== leuS, Leucine--tRNA ligase in Lactococcus lactis ==

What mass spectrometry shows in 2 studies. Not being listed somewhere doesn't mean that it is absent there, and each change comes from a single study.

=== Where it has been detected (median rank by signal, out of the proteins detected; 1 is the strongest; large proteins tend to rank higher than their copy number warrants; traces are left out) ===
  cultured cells [no. 170 of 890 (1 study)]
  cultured cells [no. 510 of 1000 (1 study)]

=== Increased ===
  pH 8 vs pH 6 [Lactococcus lactis subsp. lactis biovar diacetylactis FM03 cells from lactose-limited chemostats]: 2.5x (n=4)